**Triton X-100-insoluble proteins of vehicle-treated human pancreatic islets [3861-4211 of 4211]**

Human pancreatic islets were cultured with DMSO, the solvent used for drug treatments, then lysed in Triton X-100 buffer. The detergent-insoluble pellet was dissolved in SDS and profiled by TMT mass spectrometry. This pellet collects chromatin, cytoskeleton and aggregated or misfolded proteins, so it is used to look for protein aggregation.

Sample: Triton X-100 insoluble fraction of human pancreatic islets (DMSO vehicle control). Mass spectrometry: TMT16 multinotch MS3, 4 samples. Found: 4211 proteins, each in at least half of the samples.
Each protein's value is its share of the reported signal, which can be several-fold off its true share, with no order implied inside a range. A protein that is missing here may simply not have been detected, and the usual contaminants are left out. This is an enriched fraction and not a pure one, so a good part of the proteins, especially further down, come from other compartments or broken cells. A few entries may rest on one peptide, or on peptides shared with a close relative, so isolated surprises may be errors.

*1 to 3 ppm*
  ABLIM3 – Actin-binding LIM protein 3 — usual location: cytoplasm
  ACAA1 – 3-ketoacyl-CoA thiolase, peroxisomal — usual location: peroxisome
  ADAM10 – Disintegrin and metalloproteinase domain-containing protein 10 — usual location: cell membrane and Golgi
  ALG1 – Chitobiosyldiphosphodolichol beta-mannosyltransferase — usual location: endoplasmic reticulum
  ANKRD13A – Ankyrin repeat domain-containing protein 13A — usual location: cell membrane and late endosome
  APOH – Beta-2-glycoprotein 1 — usual location: secreted
  ASCC2 – Activating signal cointegrator 1 complex subunit 2 — usual location: nucleus
  ASPSCR1 – Tether containing UBX domain for GLUT4 — usual location: endomembrane system and endoplasmic reticulum
  B3GALT6 – Beta-1,3-galactosyltransferase 6 — usual location: Golgi
  C12orf57 – Protein C10 — usual location: cytoplasm
  CAV2 – Caveolin-2 — usual location: nucleus and cytoplasm
  CDYL2 – Chromodomain Y-like protein 2 — usual location: nucleus
  CEL – Bile salt-activated lipase — usual location: secreted
  CMA1 – Chymase — usual location: secreted and cytoplasmic granule
  COG3 – Conserved oligomeric Golgi complex subunit 3 — usual location: Golgi
  COG5 – Conserved oligomeric Golgi complex subunit 5 — usual location: cytoplasm and cytosol
  COMMD1 – COMM domain-containing protein 1 — usual location: nucleus and cytoplasm
  CRACDL – CRACD-like protein
  CREB3L2 – Cyclic AMP-responsive element-binding protein 3-like protein 2 — usual location: endoplasmic reticulum and nucleus
  CRELD2 – Protein disulfide isomerase CRELD2 — usual location: endoplasmic reticulum
  CSRP2 – Cysteine and glycine-rich protein 2 — usual location: nucleus
  CYB5B – Cytochrome b5 type B — usual location: mitochondrion
  DECR2 – Peroxisomal 2,4-dienoyl-CoA reductase [(3E)-enoyl-CoA-producing] — usual location: peroxisome
  DUSP11 – RNA/RNP complex-1-interacting phosphatase — usual location: nucleus
  ENG – Endoglin — usual location: cell membrane
  EPHX2 – Bifunctional epoxide hydrolase 2 — usual location: cytoplasm and peroxisome
  EXOC8 – Exocyst complex component 8 — usual location: cytoplasm and perinuclear region
  EXOG – Nuclease EXOG, mitochondrial — usual location: mitochondrion
  FTCD – Formimidoyltransferase-cyclodeaminase — usual location: cytoplasm and cytosol
  GET4 – Golgi to ER traffic protein 4 homolog — usual location: cytoplasm and cytosol
  GIT1 – ARF GTPase-activating protein GIT1 — usual location: cytoplasm and synapse
  GPR180 – Integral membrane protein GPR180 — usual location: membrane
  HCK – Tyrosine-protein kinase HCK — usual location: lysosome and membrane
  HINT3 – Adenosine 5'-monophosphoramidase HINT3 — usual location: cytoplasm and nucleus
  IFT122 – Intraflagellar transport protein 122 homolog — usual location: cell projection and cilium
  IFT140 – Intraflagellar transport protein 140 homolog — usual location: cytoplasm and cytoskeleton
  JAK1 – Tyrosine-protein kinase JAK1 — usual location: endomembrane system
  KCTD14 – BTB/POZ domain-containing protein KCTD14
  KIF1C – Kinesin-like protein KIF1C — usual location: cytoplasm and cytoskeleton
  LRIF1 – Ligand-dependent nuclear receptor-interacting factor 1 — usual location: chromosome and nucleus
  MCU – Calcium uniporter protein, mitochondrial — usual location: mitochondrion
  MEPCE – 7SK snRNA methylphosphate capping enzyme — usual location: nucleus
  NELFB – Negative elongation factor B — usual location: nucleus
  NRCAM – Neuronal cell adhesion molecule — usual location: cell membrane and cell projection
  NSMF – NMDA receptor synaptonuclear signaling and neuronal migration factor — usual location: nucleus and cytoplasm
  NTM – Neurotrimin — usual location: cell membrane
  NXN – Nucleoredoxin — usual location: cytoplasm and cytosol
  PHC1 – Polyhomeotic-like protein 1 — usual location: nucleus
  PITPNA – Phosphatidylinositol transfer protein alpha isoform — usual location: cytoplasm and nucleus
  PJA1 – E3 ubiquitin-protein ligase Praja-1
  PNP – Purine nucleoside phosphorylase — usual location: cytoplasm
  POC1A – POC1 centriolar protein homolog A — usual location: cytoplasm and cytoskeleton
  POLR2M – DNA-directed RNA polymerase II subunit GRINL1A — usual location: nucleus
  PRKRIP1 – PRKR-interacting protein 1 — usual location: nucleus and nucleolus
  PTRH2 – Peptidyl-tRNA hydrolase 2, mitochondrial — usual location: mitochondrion
  RAB4A – Ras-related protein Rab-4A — usual location: membrane and cytoplasm
  RAB4B – Ras-related protein Rab-4B — usual location: cell membrane and early endosome membrane
  RAD23A – UV excision repair protein RAD23 homolog A — usual location: nucleus
  RANBP3 – Ran-binding protein 3 — usual location: cytoplasm and nucleus
  RB1CC1 – RB1-inducible coiled-coil protein 1 — usual location: nucleus and cytoplasm
  RBBP9 – Serine hydrolase RBBP9
  RNF11 – RING finger protein 11 — usual location: early endosome and recycling endosome
  RP9 – Retinitis pigmentosa 9 protein — usual location: nucleus
  RUSF1 – RUS family member 1 — usual location: membrane
  SELENOT – Thioredoxin reductase-like selenoprotein T — usual location: endoplasmic reticulum
  SHOC2 – Leucine-rich repeat protein SHOC-2 — usual location: cytoplasm and nucleus
  SMTN – Smoothelin — usual location: cytoplasm and cytoskeleton
  SSU72 – RNA polymerase II subunit A C-terminal domain phosphatase SSU72 — usual location: nucleus and cytoplasm
  STAMBP – STAM-binding protein — usual location: nucleus and membrane
  SYNPO2 – Synaptopodin-2 — usual location: nucleus and cytoplasm
  TIGAR – Fructose-2,6-bisphosphatase TIGAR — usual location: cytoplasm and nucleus
  USP16 – Ubiquitin carboxyl-terminal hydrolase 16 — usual location: nucleus and cytoplasm
  VPS28 – Vacuolar protein sorting-associated protein 28 homolog — usual location: cell membrane and late endosome membrane
  VPS39 – Vam6/Vps39-like protein — usual location: cytoplasm and lysosome
  VPS45 – Vacuolar protein sorting-associated protein 45 — usual location: Golgi and endosome membrane
  WAC – WW domain-containing adapter protein with coiled-coil — usual location: nucleus
  WDR70 – WD repeat-containing protein 70
  ZBTB17 – Zinc finger and BTB domain-containing protein 17 — usual location: nucleus

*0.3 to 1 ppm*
  AACS – Acetoacetyl-CoA synthetase — usual location: cytoplasm and cytosol
  ABCC3 – ATP-binding cassette sub-family C member 3 — usual location: basolateral cell membrane and basal cell membrane
  ACAD10 – Acyl-CoA dehydrogenase family member 10
  ACSF2 – Medium-chain acyl-CoA ligase ACSF2, mitochondrial — usual location: mitochondrion
  ACTR5 – Actin-related protein 5 — usual location: nucleus and cytoplasm
  ADCK5 – Uncharacterized aarF domain-containing protein kinase 5 — usual location: membrane
  AP3S1 – AP-3 complex subunit sigma-1 — usual location: Golgi and cytoplasmic vesicle membrane
  ARHGAP12 – Rho GTPase-activating protein 12
  ARID5B – AT-rich interactive domain-containing protein 5B — usual location: nucleus
  ARL8A – ADP-ribosylation factor-like protein 8A — usual location: late endosome membrane and lysosome
  BLTP2 – Bridge-like lipid transfer protein family member 2 — usual location: cell membrane and endoplasmic reticulum
  CBLB – E3 ubiquitin-protein ligase CBL-B — usual location: cytoplasm
  CDX2 – Homeobox protein CDX-2 — usual location: nucleus
  CEP83 – Centrosomal protein of 83 kDa — usual location: cytoplasm and cytoskeleton
  CFDP1 – Craniofacial development protein 1 — usual location: chromosome and centromere
  CIB1 – Calcium and integrin-binding protein 1 — usual location: membrane and cell membrane
  CLDN1 – Claudin-1 — usual location: cell junction and tight junction
  COMMD2 – COMM domain-containing protein 2 — usual location: cytoplasm
  COX11 – Cytochrome c oxidase assembly protein COX11, mitochondrial — usual location: mitochondrion
  COX6A1 – Cytochrome c oxidase subunit 6A1, mitochondrial — usual location: mitochondrion
  CRLF1 – Cytokine receptor-like factor 1 — usual location: secreted
  CWF19L1 – CWF19-like protein 1
  CYSTM1 – Cysteine-rich and transmembrane domain-containing protein 1 — usual location: membrane
  DCAF5 – DDB1- and CUL4-associated factor 5
  DCP1B – mRNA-decapping enzyme 1B — usual location: cytoplasm and nucleus
  EBAG9 – Receptor-binding cancer antigen expressed on SiSo cells — usual location: Golgi
  EDN3 – Endothelin-3 — usual location: secreted
  EMC7 – Endoplasmic reticulum membrane protein complex subunit 7 — usual location: endoplasmic reticulum
  EML3 – Echinoderm microtubule-associated protein-like 3 — usual location: cytoplasm and cytoskeleton
  EPM2AIP1 – EPM2A-interacting protein 1 — usual location: endoplasmic reticulum
  ESYT2 – Extended synaptotagmin-2 — usual location: cell membrane and endoplasmic reticulum
  GALNT12 – Polypeptide N-acetylgalactosaminyltransferase 12 — usual location: Golgi
  GIMAP8 – GTPase IMAP family member 8 — usual location: endoplasmic reticulum and Golgi
  GLUL – Glutamine synthetase — usual location: cytoplasm and cytosol
  IFT172 – Intraflagellar transport protein 172 homolog — usual location: cell projection and cilium
  KIAA0753 – Protein moonraker — usual location: cytoplasm and cytoskeleton
  KIAA2013 – Uncharacterized protein KIAA2013 — usual location: membrane
  KIFC3 – Kinesin-like protein KIFC3 — usual location: cell junction and adherens junction
  L3MBTL2 – Lethal(3)malignant brain tumor-like protein 2 — usual location: nucleus
  LTF – Lactotransferrin — usual location: secreted and cytoplasmic granule
  MARF1 – Meiosis regulator and mRNA stability factor 1 — usual location: peroxisome
  MCRIP1 – Mapk-regulated corepressor-interacting protein 1 — usual location: nucleus and cytoplasm
  MICAL3 – [F-actin]-monooxygenase MICAL3 — usual location: cytoplasm and cell cortex
  MMS19 – MMS19 nucleotide excision repair protein homolog — usual location: nucleus and cytoplasm
  MRM1 – rRNA methyltransferase 1, mitochondrial — usual location: mitochondrion
  MRPL10 – Large ribosomal subunit protein uL10m — usual location: mitochondrion
  MRPL9 – Large ribosomal subunit protein bL9m — usual location: mitochondrion
  MRPS25 – Small ribosomal subunit protein mS25 — usual location: mitochondrion
  MTERF4 – Transcription termination factor 4, mitochondrial — usual location: mitochondrion
  NAA50 – N-alpha-acetyltransferase 50 — usual location: cytoplasm and nucleus
  NDFIP1 – NEDD4 family-interacting protein 1 — usual location: endosome membrane and Golgi
  NFKB2 – Nuclear factor NF-kappa-B p100 subunit — usual location: nucleus and cytoplasm
  P3H4 – Endoplasmic reticulum protein SC65 — usual location: endoplasmic reticulum
  PABPC5 – Polyadenylate-binding protein 5 — usual location: cytoplasm and mitochondrion
  PARL – Presenilin-associated rhomboid-like protein, mitochondrial — usual location: mitochondrion and nucleus
  PATJ – InaD-like protein — usual location: cell junction and tight junction
  PATL1 – Protein PAT1 homolog 1 — usual location: cytoplasm and p-body
  PCIF1 – mRNA (2'-O-methyladenosine-N(6)-)-methyltransferase — usual location: nucleus
  PCYT1A – Choline-phosphate cytidylyltransferase A — usual location: cytoplasm and cytosol
  PHF11 – PHD finger protein 11 — usual location: nucleus
  PKP1 – Plakophilin-1 — usual location: cell junction and desmosome
  PLAU – Urokinase-type plasminogen activator — usual location: secreted
  PLEKHF2 – Pleckstrin homology domain-containing family F member 2 — usual location: early endosome membrane and endoplasmic reticulum
  PLXNA2 – Plexin-A2 — usual location: cell membrane
  PPIC – Peptidyl-prolyl cis-trans isomerase C — usual location: cytoplasm
  PPP5C – Serine/threonine-protein phosphatase 5 — usual location: nucleus and cytoplasm
  RECK – Reversion-inducing cysteine-rich protein with Kazal motifs — usual location: cell membrane
  REXO1 – RNA exonuclease 1 homolog — usual location: nucleus
  RIPK1 – Receptor-interacting serine/threonine-protein kinase 1 — usual location: cytoplasm and cell membrane
  RMDN1 – Regulator of microtubule dynamics protein 1 — usual location: cytoplasm and cytoskeleton
  RUFY2 – RUN and FYVE domain-containing protein 2 — usual location: nucleus
  SAMD4B – Protein Smaug homolog 2 — usual location: cytoplasm and nucleus
  SREBF1 – Sterol regulatory element-binding protein 1 — usual location: endoplasmic reticulum and Golgi
  STXBP2 – Syntaxin-binding protein 2
  SYT17 – Synaptotagmin-17 — usual location: membrane
  TBC1D10B – TBC1 domain family member 10B — usual location: cytoplasm and cell membrane
  TBC1D15 – TBC1 domain family member 15 — usual location: cytoplasm
  TFDP1 – Transcription factor Dp-1 — usual location: nucleus and cytoplasm
  TIMM10B – Mitochondrial import inner membrane translocase subunit Tim10 B — usual location: mitochondrion
  TMEM175 – Endosomal/lysosomal proton channel TMEM175 — usual location: endosome membrane and lysosome
  TMEM94 – Transmembrane protein 94 — usual location: endoplasmic reticulum
  TNFAIP2 – Tumor necrosis factor alpha-induced protein 2
  TNFAIP6 – Tumor necrosis factor-inducible gene 6 protein — usual location: secreted
  TNFAIP8 – Tumor necrosis factor alpha-induced protein 8 — usual location: cytoplasm
  TSEN34 – tRNA-splicing endonuclease subunit Sen34 — usual location: nucleus and nucleolus
  UBE2G2 – Ubiquitin-conjugating enzyme E2 G2 — usual location: endoplasmic reticulum and lipid droplet
  UBE2O – (E3-independent) E2 ubiquitin-conjugating enzyme — usual location: cytoplasm and nucleus
  VPS25 – Vacuolar protein-sorting-associated protein 25 — usual location: cytoplasm and endosome membrane
  WDR59 – GATOR2 complex protein WDR59 — usual location: lysosome
  WNK2 – Serine/threonine-protein kinase WNK2 — usual location: cytoplasm and cell membrane
  ZNF407 – Zinc finger protein 407 — usual location: nucleus

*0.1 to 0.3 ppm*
  ABCC4 – ATP-binding cassette sub-family C member 4 — usual location: basolateral cell membrane and apical cell membrane
  ABHD14B – Putative protein-lysine deacylase ABHD14B — usual location: cytoplasm and nucleus
  ACAP2 – Arf-GAP with coiled-coil, ANK repeat and PH domain-containing protein 2 — usual location: cell membrane and endosome membrane
  ACP5 – Tartrate-resistant acid phosphatase type 5 — usual location: lysosome
  ACSL4 – Long-chain-fatty-acid--CoA ligase 4 — usual location: mitochondrion and peroxisome
  AFG2A – ATPase family gene 2 protein homolog A — usual location: cytoplasm and mitochondrion
  APOBEC3F – DNA dC->dU-editing enzyme APOBEC-3F — usual location: cytoplasm and p-body
  ARFIP1 – Arfaptin-1 — usual location: Golgi
  ARL15 – ADP-ribosylation factor-like protein 15
  ASMTL – Probable bifunctional dTTP/UTP pyrophosphatase/methyltransferase protein
  BABAM2 – BRISC and BRCA1-A complex member 2 — usual location: cytoplasm and nucleus
  BCHE – Cholinesterase — usual location: secreted
  BCOR – BCL-6 corepressor — usual location: nucleus
  CCDC8 – Coiled-coil domain-containing protein 8 — usual location: cytoplasm and cytoskeleton
  CD81 – CD81 antigen — usual location: cell membrane and basolateral cell membrane
  CDH13 – Cadherin-13 — usual location: cell membrane and cytoplasm
  CDYL – Chromodomain Y-like protein — usual location: nucleus and chromosome
  CIC – Protein capicua homolog — usual location: nucleus
  CNOT9 – CCR4-NOT transcription complex subunit 9 — usual location: nucleus and cytoplasm
  COG4 – Conserved oligomeric Golgi complex subunit 4 — usual location: cytoplasm and cytosol
  COPS3 – COP9 signalosome complex subunit 3 — usual location: cytoplasm and nucleus
  COX7A1 – Cytochrome c oxidase subunit 7A1, mitochondrial — usual location: mitochondrion
  CREBRF – CREB3 regulatory factor — usual location: nucleus
  CSNK1E – Casein kinase I isoform epsilon — usual location: cytoplasm and nucleus
  CUL7 – Cullin-7 — usual location: cytoplasm and cytoskeleton
  CUSTOS – Protein CUSTOS — usual location: nucleus
  CXXC1 – CXXC-type zinc finger protein 1 — usual location: nucleus
  CYP2U1 – Cytochrome P450 2U1 — usual location: endoplasmic reticulum and microsome membrane
  DCAKD – Dephospho-CoA kinase domain-containing protein
  DES – Desmin — usual location: cytoplasm and myofibril
  DYNC1I1 – Cytoplasmic dynein 1 intermediate chain 1 — usual location: cytoplasm and chromosome
  DYNLRB2 – Dynein light chain roadblock-type 2 — usual location: cytoplasm and cytoskeleton
  ECI2 – Enoyl-CoA delta isomerase 2 — usual location: mitochondrion and peroxisome
  EEIG1 – Early estrogen-induced gene 1 protein — usual location: nucleus and cytoplasm
  EIF2B2 – Translation initiation factor eIF2B subunit beta — usual location: cytoplasm and cytosol
  EIF2B3 – Translation initiation factor eIF2B subunit gamma — usual location: cytoplasm and cytosol
  ENAH – Protein enabled homolog — usual location: cytoplasm and cytoskeleton
  ERCC2 – General transcription and DNA repair factor IIH helicase subunit XPD — usual location: nucleus and cytoplasm
  FAAH – Fatty-acid amide hydrolase 1 — usual location: endomembrane system and cytoplasm
  FBLIM1 – Filamin-binding LIM protein 1 — usual location: cell junction and focal adhesion
  FDX1 – Adrenodoxin, mitochondrial — usual location: mitochondrion
  FMNL2 – Formin-like protein 2 — usual location: cytoplasm
  FOXP1 – Forkhead box protein P1 — usual location: nucleus
  FREM1 – FRAS1-related extracellular matrix protein 1 — usual location: secreted and extracellular space
  FRYL – Protein furry homolog-like
  FYCO1 – FYVE and coiled-coil domain-containing protein 1 — usual location: cytoplasmic vesicle and autophagosome
  G6PD – Glucose-6-phosphate 1-dehydrogenase — usual location: cytoplasm and cytosol
  GAD2 – Glutamate decarboxylase 2 — usual location: cytoplasm and cytosol
  GAMT – Guanidinoacetate N-methyltransferase
  GARNL3 – GTPase-activating Rap/Ran-GAP domain-like protein 3
  GBA1 – Lysosomal acid glucosylceramidase — usual location: lysosome
  GNAQ – Guanine nucleotide-binding protein G(q) subunit alpha — usual location: cell membrane and Golgi
  GNE – Bifunctional UDP-N-acetylglucosamine 2-epimerase/N-acetylmannosamine kinase — usual location: cytoplasm and cytosol
  GSTM2 – Glutathione S-transferase Mu 2 — usual location: cytoplasm
  GTF2E2 – Transcription initiation factor IIE subunit beta — usual location: nucleus
  GTF3C6 – General transcription factor 3C polypeptide 6 — usual location: nucleus
  HDAC6 – Protein deacetylase HDAC6 — usual location: cytoplasm and cytoskeleton
  HDHD2 – Haloacid dehalogenase-like hydrolase domain-containing protein 2
  HOOK1 – Protein Hook homolog 1 — usual location: cytoplasm and cytoskeleton
  HSBP1 – Heat shock factor-binding protein 1 — usual location: nucleus
  HTRA2 – Serine protease HTRA2, mitochondrial — usual location: mitochondrion and endoplasmic reticulum
  IFI35 – Interferon-induced 35 kDa protein — usual location: cytoplasm and nucleus
  ILVBL – 2-hydroxyacyl-CoA lyase 2 — usual location: endoplasmic reticulum
  ING2 – Inhibitor of growth protein 2 — usual location: nucleus
  INSR – Insulin receptor — usual location: cell membrane and late endosome
  INTS15 – Integrator complex subunit 15 — usual location: nucleus and chromosome
  ISOC2 – Isochorismatase domain-containing protein 2 — usual location: cytoplasm and nucleus
  KANSL3 – KAT8 regulatory NSL complex subunit 3 — usual location: nucleus and mitochondrion
  KCMF1 – E3 ubiquitin-protein ligase KCMF1 — usual location: cytoplasm and late endosome
  KDM3A – Lysine-specific demethylase 3A — usual location: cytoplasm and nucleus
  KIFAP3 – Kinesin-associated protein 3
  LIPA – Lysosomal acid lipase/cholesteryl ester hydrolase — usual location: lysosome
  LMBRD1 – Lysosomal cobalamin transport escort protein LMBD1 — usual location: endoplasmic reticulum and lysosome
  LTA4H – Leukotriene A-4 hydrolase — usual location: cytoplasm
  MADD – MAP kinase-activating death domain protein — usual location: cell membrane and cytoplasm
  MCCC2 – Methylcrotonoyl-CoA carboxylase beta chain, mitochondrial — usual location: mitochondrion
  MCF2L – Guanine nucleotide exchange factor DBS — usual location: cytoplasm and cell membrane
  MCPH1 – Microcephalin — usual location: cytoplasm and cytoskeleton
  MED22 – Mediator of RNA polymerase II transcription subunit 22 — usual location: nucleus
  MINDY1 – Ubiquitin carboxyl-terminal hydrolase MINDY-1
  MPDU1 – Mannose-P-dolichol utilization defect 1 protein — usual location: membrane
  MPDZ – Multiple PDZ domain protein — usual location: cell membrane and apical cell membrane
  MRPL24 – Large ribosomal subunit protein uL24m — usual location: mitochondrion
  MRPL40 – Large ribosomal subunit protein mL40 — usual location: mitochondrion
  MRPL42 – Large ribosomal subunit protein mL42 — usual location: mitochondrion
  MRPL44 – Large ribosomal subunit protein mL44 — usual location: mitochondrion
  MRPL49 – Large ribosomal subunit protein mL49 — usual location: mitochondrion
  MRPL57 – Large ribosomal subunit protein mL63 — usual location: mitochondrion
  MRPL58 – Large ribosomal subunit protein mL62 — usual location: mitochondrion
  MT-ATP6 – ATP synthase F(0) complex subunit a — usual location: mitochondrion
  MT-ND4 – NADH-ubiquinone oxidoreductase chain 4 — usual location: mitochondrion
  MTOR – Serine/threonine-protein kinase mTOR — usual location: lysosome and endoplasmic reticulum
  MTPN – Myotrophin — usual location: cytoplasm and nucleus
  MUC2 – Mucin-2 — usual location: secreted
  NASP – Nuclear autoantigenic sperm protein — usual location: cytoplasm and nucleus
  NAT1 – Arylamine N-acetyltransferase 1 — usual location: cytoplasm
  NCSTN – Nicastrin — usual location: membrane and cytoplasmic vesicle membrane
  NDEL1 – Nuclear distribution protein nudE-like 1 — usual location: cytoplasm and cytoskeleton
  NDUFAF2 – NADH dehydrogenase [ubiquinone] 1 alpha subcomplex assembly factor 2 — usual location: mitochondrion
  NDUFAF4 – NADH dehydrogenase [ubiquinone] 1 alpha subcomplex assembly factor 4 — usual location: mitochondrion and membrane
  NMD3 – 60S ribosomal export protein NMD3 — usual location: cytoplasm and nucleus
  NMNAT3 – Nicotinamide/nicotinic acid mononucleotide adenylyltransferase 3 — usual location: mitochondrion
  NT5C3A – Cytosolic 5'-nucleotidase 3A — usual location: cytoplasm and endoplasmic reticulum
  ORC4 – Origin recognition complex subunit 4 — usual location: nucleus
  PAK2 – Serine/threonine-protein kinase PAK 2 — usual location: cytoplasm and nucleus
  PARP12 – Protein mono-ADP-ribosyltransferase PARP12 — usual location: nucleus and Golgi
  PDK4 – [Pyruvate dehydrogenase (acetyl-transferring)] kinase isozyme 4, mitochondrial — usual location: mitochondrion
  PDXK – Pyridoxal kinase — usual location: cytoplasm and cytosol
  PERP – p53 apoptosis effector related to PMP-22 — usual location: cell junction and desmosome
  PGAP4 – GPI-N-acetylgalactosamine transferase PGAP4 — usual location: Golgi
  PHF12 – PHD finger protein 12 — usual location: nucleus
  PIGK – GPI-anchor transamidase — usual location: endoplasmic reticulum
  PITPNB – Phosphatidylinositol transfer protein beta isoform — usual location: Golgi and endoplasmic reticulum
  PLEKHF1 – Pleckstrin homology domain-containing family F member 1 — usual location: nucleus and cytoplasm
  PLIN2 – Perilipin-2 — usual location: membrane and lipid droplet
  PMF1 – Polyamine-modulated factor 1 — usual location: nucleus and chromosome
  PPID – Peptidyl-prolyl cis-trans isomerase D — usual location: cytoplasm and nucleus
  PPP1R1A – Protein phosphatase 1 regulatory subunit 1A
  PSME2 – Proteasome activator complex subunit 2
  PTCD1 – Pentatricopeptide repeat-containing protein 1, mitochondrial — usual location: mitochondrion
  QSOX1 – Sulfhydryl oxidase 1 — usual location: Golgi and secreted
  RALGAPB – Ral GTPase-activating protein subunit beta
  RBMX2 – RNA-binding motif protein, X-linked 2 — usual location: nucleus
  RHOQ – Rho-related GTP-binding protein RhoQ — usual location: cytoplasm and cell membrane
  RLF – Zinc finger protein Rlf — usual location: nucleus
  RNF169 – E3 ubiquitin-protein ligase RNF169 — usual location: chromosome and nucleus
  RNF213 – E3 ubiquitin-protein ligase RNF213 — usual location: cytoplasm and cytosol
  SCLT1 – Sodium channel and clathrin linker 1 — usual location: cytoplasm and cytoskeleton
  SDSL – Serine dehydratase-like
  SEC24B – Protein transport protein Sec24B — usual location: cytoplasmic vesicle and copii-coated vesicle membrane
  SEPTIN3 – Neuronal-specific septin-3 — usual location: cytoplasm and cytoskeleton
  SERAC1 – Protein SERAC1 — usual location: mitochondrion and endoplasmic reticulum
  SERPINA5 – Plasma serine protease inhibitor — usual location: secreted and extracellular space
  SETD1A – Histone-lysine N-methyltransferase SETD1A — usual location: nucleus and chromosome
  SH3GL1 – Endophilin-A2 — usual location: cytoplasm and early endosome membrane
  SHANK3 – SH3 and multiple ankyrin repeat domains protein 3 — usual location: cytoplasm and postsynaptic density
  SHROOM3 – Protein Shroom3 — usual location: cell junction and adherens junction
  SLC27A1 – Long-chain fatty acid transport protein 1 — usual location: cell membrane and endomembrane system
  SLC4A8 – Electroneutral sodium bicarbonate exchanger 1 — usual location: apical cell membrane and basolateral cell membrane
  SMOC1 – SPARC-related modular calcium-binding protein 1 — usual location: secreted and extracellular space
  SPCS1 – Signal peptidase complex subunit 1 — usual location: endoplasmic reticulum
  STRN3 – Striatin-3 — usual location: cytoplasm and membrane
  SUPT20H – Transcription factor SPT20 homolog — usual location: nucleus
  TBCD – Tubulin-specific chaperone D — usual location: cell junction and tight junction
  TBRG1 – Transforming growth factor beta regulator 1 — usual location: nucleus
  TM9SF2 – Transmembrane 9 superfamily member 2 — usual location: endosome membrane and Golgi
  TNFAIP8L1 – Tumor necrosis factor alpha-induced protein 8-like protein 1 — usual location: cytoplasm
  TOMM34 – Mitochondrial import receptor subunit TOM34 — usual location: cytoplasm and mitochondrion
  TPST1 – Protein-tyrosine sulfotransferase 1 — usual location: Golgi
  TRMT61A – tRNA (adenine(58)-N(1))-methyltransferase catalytic subunit TRMT61A — usual location: nucleus
  TXNDC9 – Thioredoxin domain-containing protein 9 — usual location: cytoplasm and nucleus
  TXNRD1 – Thioredoxin reductase 1, cytoplasmic — usual location: cytoplasm and nucleus
  UBA3 – NEDD8-activating enzyme E1 catalytic subunit
  UBA52 – Ubiquitin-ribosomal protein eL40 fusion protein — usual location: cytoplasm and nucleus
  UFM1 – Ubiquitin-fold modifier 1 — usual location: nucleus and cytoplasm
  UNC5B – Netrin receptor UNC5B — usual location: cell membrane and membrane raft
  USP15 – Ubiquitin carboxyl-terminal hydrolase 15 — usual location: cytoplasm and nucleus
  VPS37C – Vacuolar protein sorting-associated protein 37C — usual location: late endosome membrane
  WWC2 – Protein WWC2 — usual location: cytoplasm and cytosol
  XPO5 – Exportin-5 — usual location: nucleus and cytoplasm
  YJU2 – Splicing factor YJU2 — usual location: nucleus
  ZFHX3 – Zinc finger homeobox protein 3 — usual location: nucleus and cytoplasm
  ZFP64 – Zinc finger protein 64 — usual location: nucleus
  ZNF174 – Zinc finger protein 174 — usual location: nucleus
  ZNF189 – Zinc finger protein 189 — usual location: nucleus
  ZNF205 – Transcriptional repressor RHIT — usual location: nucleus
  ZNF358 – Zinc finger protein 358 — usual location: nucleus
  ZNF460 – Zinc finger protein 460 — usual location: nucleus
  ZNF76 – Zinc finger protein 76 — usual location: nucleus

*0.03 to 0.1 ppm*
  AGAP3 – Arf-GAP with GTPase, ANK repeat and PH domain-containing protein 3 — usual location: cytoplasm
  CEBPG – CCAAT/enhancer-binding protein gamma — usual location: nucleus
  COMTD1 – Catechol O-methyltransferase domain-containing protein 1 — usual location: membrane
  GIMAP4 – GTPase IMAP family member 4 — usual location: cytoplasm and cytosol
  GNMT – Glycine N-methyltransferase — usual location: cytoplasm
  GOSR2 – Golgi SNAP receptor complex member 2 — usual location: Golgi and endoplasmic reticulum
  LCP2 – Lymphocyte cytosolic protein 2 — usual location: cytoplasm
  LIPC – Hepatic triacylglycerol lipase — usual location: secreted
  MT-ND5 – NADH-ubiquinone oxidoreductase chain 5 — usual location: mitochondrion
  PHKG2 – Phosphorylase b kinase gamma catalytic chain, liver/testis isoform
  RAC2 – Ras-related C3 botulinum toxin substrate 2 — usual location: cytoplasm
  STAMBPL1 – AMSH-like protease
  TMTC3 – Protein O-mannosyl-transferase TMTC3 — usual location: membrane and endoplasmic reticulum